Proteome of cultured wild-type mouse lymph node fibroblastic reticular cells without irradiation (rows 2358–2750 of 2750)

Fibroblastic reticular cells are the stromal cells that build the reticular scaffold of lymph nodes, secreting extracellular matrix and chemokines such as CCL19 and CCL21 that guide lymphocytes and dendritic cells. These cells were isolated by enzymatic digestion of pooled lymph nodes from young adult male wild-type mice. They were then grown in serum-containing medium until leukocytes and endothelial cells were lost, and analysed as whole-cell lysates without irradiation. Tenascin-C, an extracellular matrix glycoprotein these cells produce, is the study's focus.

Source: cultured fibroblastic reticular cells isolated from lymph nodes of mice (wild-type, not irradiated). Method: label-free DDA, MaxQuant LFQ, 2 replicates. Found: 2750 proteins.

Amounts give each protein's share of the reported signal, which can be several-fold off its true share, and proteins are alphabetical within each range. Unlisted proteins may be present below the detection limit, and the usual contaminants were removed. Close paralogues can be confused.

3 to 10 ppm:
  Aak1
  Abca3
  Acad10
  Adamts1
  Adh1
  Ado
  Agfg1
  Aida
  Akt2
  Aldh1a7
  Aldh3b1
  Alg9
  Anapc1
  Angel2
  Apaf1
  Aph1a
  Arhgap5
  Armc1
  Armc8
  Armcx1
  Arpc1a
  Arxes2/Arxes1
  Atp9a
  B3gat3
  Babam2
  Bckdha
  Bcl2
  Becn1
  Bicd2
  Bmpr1a/Bmpr1b
  Bmpr2
  Bnip2/Atcay
  Bri3bp
  Bud31
  C1ra/C1rb
  Calhm2
  Cand2
  Carhsp1
  Casp8
  Ccdc90b
  Ccnd1
  Ccny
  Ccs
  Cdc123
  Cdc16
  Cdr2l
  Cert1
  Chchd6
  Chmp7
  Chst12
  Clcc1
  Cluh
  Cobll1
  Cog4
  Commd5
  Commd9
  Coq6
  Coq8b
  Cox15
  Cpped1
  Cryzl1
  Cul7
  D17h6s53e
  Ddx52
  Dennd10
  Dlg3
  Dnajb1
  Dolpp1
  Ebf2/Ebf3/Ebf4
  Eif1/Eif1b
  Elac2
  Elovl1
  Emg1
  Eml1
  Enoph1
  Entpd2
  Exoc1
  Exoc3
  Ext1
  Fam114a2
  Fam177a1
  Fam20b
  Fam234a
  Fam91a1
  Fbxl20
  Fbxo4
  Fcho2
  Fhip2a
  Fnta
  Fto
  Ghr
  Git2
  Glce
  Glul
  Gmpr2
  Gpd1
  Gpd1l
  Grk2/Grk3
  Gsk3a
  Gstk1
  Gtpbp1
  Gxylt1
  Heatr3
  Heatr5a
  Hectd1
  Hip1
  Hmbs
  Hmgcl
  Hras/Kras
  Hsd3b7
  Hspa12a
  Hvcn1
  Iah1
  Igf1r
  Ilkap
  Inpp1
  Ints1
  Ints4
  Ipo11
  Iqsec1
  Ist1
  Itga11
  Itpa
  Kif1a
  Kif23
  Kif3a
  Klhdc4
  Klhl22
  Lactb
  Lama4
  Lamtor4
  Lancl1
  Layn
  Llgl1
  Lman2l
  Lrrc40
  Lsm8
  Ltn1
  Luc7l3
  Ly75
  Macf1
  Man1a2
  Man2c1
  Manbal
  Map4k4
  Map7d1
  Mapk14
  Mcl1
  Mcub
  Mff
  Mfn2
  Mical2
  Mlkl
  Mmab
  Mospd1
  Mov10
  Mrpl28
  Mrpl46
  Msh6
  Mvd
  Nadk2
  Nagpa
  Ndel1
  Ndrg3
  Nek9
  Nenf
  Nhlrc3
  Nlrx1
  Nol11
  Nol9
  Notch2
  Npepl1
  Nt5c2
  Nudt9
  Nufip2
  Pafah1b3
  Pafah2
  Papss2
  Pcid2
  Pdk1
  Pdpk1
  Pdpr
  Pef1
  Pes1
  Pex5
  Pfdn2
  Pgpep1
  Pik3c2a
  Pir
  Pla1a
  Plcd1
  Ppig
  Ppm1a
  Ppp1r12c
  Ppp2cb
  Prp4k
  Ptk2b
  Ptms
  Ptpra
  Ptprm
  Pus7
  Pusl1
  Pxk
  Qdpr
  Qrsl1
  Qsox1
  Rabggta
  Rbx1
  Rida
  Rin1
  Rint1
  Riox2
  Rmdn3
  Rpf2
  Rrp12
  Rrp9
  Rufy1
  Sbf1
  Scamp4
  Scly
  Scyl2
  Sec61g
  Sirt2
  Skp1
  Slc2a8
  Slc30a9
  Slc37a2
  Slc6a6
  Slk
  Smarce1
  Smyd5
  Snx33
  Snx7
  Spg7
  Stambp
  Stambpl1
  Stk38
  Strip1/Strip2
  Stx18
  Svep1
  Syde1
  Tacc1
  Tamm41
  Tap1
  Tbc1d13
  Tbc1d9b
  Tcaf2
  Timm17b
  Tiprl
  Tkfc
  Tmed3
  Tmem168
  Tmem192
  Tmem254
  Tnfrsf1a
  Tns3
  Tomm34
  Trappc11
  Trappc12
  Trim16
  Trip10
  Ttc39b
  Txndc16
  Ube2o
  Ube3c
  Ube4b
  Ublcp1
  Ubxn1
  Ufc1
  Uprt
  Uqcr10
  Usp15
  Usp19
  Usp4
  Usp47
  Vamp8
  Vbp1
  Vps11
  Vps18
  Vps33a
  Vps41
  Vps50
  Vta1
  Washc1
  Wdr3
  Wipi2
  Yipf5
  Ykt6
  Ythdf3
  Zc3hav1
  Zdhhc17

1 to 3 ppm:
  Abcb1b/Abcb1a
  Abr
  Acvrl1
  Adam17
  Alg12
  Arhgap17
  Arhgap18
  Atl1
  B3galnt1
  Bcl2l1
  Cdc40
  Chpf
  Cog5
  Cog6
  Cog7
  Coro7
  Dctn5
  Ddrgk1
  Diaph2
  Dipk2a
  Dpagt1
  Dync1i1
  Efl1
  Eif1ax
  Eif2s3y
  Eml4
  Ephb4
  Fgfr1
  Fmo1
  Ghitm
  Gja1
  Gltp
  Grb10
  Gxylt2
  Hdac7
  Hspbp1
  Hycc1
  Itprip
  Kcmf1
  Kif3b/Kif3c
  Lancl2
  Lrrfip2/Lrrfip1
  Mad1l1
  Maged1
  Map2k4
  Mapkap1
  Mcmbp
  Mcts1
  Mrpl12
  Mrps6
  Mtm1
  Mtmr10
  Ndst1
  Nfkb2
  Nr3c1
  Pak1
  Paox
  Pgm3
  Pign
  Plcb3
  Ppp1r10
  Pter
  Rabgap1
  Rasa4
  Rps6ka4
  Rwdd1
  Slc20a2
  Slc30a6
  Slc38a7
  Srpk2
  Tapt1
  Tfam
  Tigar
  Tnfaip2
  Tpst1
  Trim59
  Tsc1
  Txlna
  Vma22
  Vps51
  Vps52
  Vps53
  Wapl
  Washc2
  Wdr91
  Wnk2/Wnk4/Wnk3/…
  Zfyve1
  Zng1
  Zyg11b

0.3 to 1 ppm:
  Anapc2
  Clasp2
  Cops7b
  Crlf1
  Glrx
  Gphn
  Higd1a
  Ipo8
  Prkd2
  Prr14
  Slc25a45
  Tlcd1
  Trmt6